GAPCP2 – Glyceraldehyde-3-phosphate dehydrogenase GAPCP2, chloroplastic, Arabidopsis thaliana [Q5E924]

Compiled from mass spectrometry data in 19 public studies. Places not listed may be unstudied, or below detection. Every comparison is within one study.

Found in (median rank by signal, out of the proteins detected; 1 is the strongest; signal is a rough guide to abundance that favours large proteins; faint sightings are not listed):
* embryo  rank 380 of 1900 (1 study)
* root  rank 1800 of 6600 (5 studies, 150 to 2900)
* mature pollen  rank 1500 of 3700 (1 study)
* cultured cells  rank 2300 of 4700 (2 studies, 1900 to 2600)
* seedling  rank 2500 of 4900 (8 studies, middle half 1200 to 3000)
* cell suspension culture  rank 3200 of 4800 (1 study)

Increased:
* proUBQ10::sfGFP-MfnG (OMY-producing) vs wild type — roots of 14-day-old Arabidopsis thaliana seedlings grown on MS Gelzan plates — 2-fold (n=3)

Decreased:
* 24 h white light vs 0 h (etiolated) — whole seedlings of Arabidopsis thaliana Col-0 grown 3 days in the dark — 1.6-fold (n=3)
* 72 h white light vs 0 h (etiolated) — whole seedlings of Arabidopsis thaliana Col-0 grown 3 days in the dark — 2.9-fold (n=3)
* 96 h white light vs 0 h (etiolated) — whole seedlings of Arabidopsis thaliana Col-0 grown 3 days in the dark — 3.3-fold (n=3)